Calnexin homolog (A0A0R0KAL0) in Glycine max

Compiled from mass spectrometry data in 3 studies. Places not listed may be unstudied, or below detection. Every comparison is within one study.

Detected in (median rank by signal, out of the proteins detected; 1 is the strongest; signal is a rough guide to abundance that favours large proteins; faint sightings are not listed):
alternative protein food  #770 of 4300 (1 study)
leaf  #2600 of 7200 (1 study)
seed  #2100 of 3500 (1 study)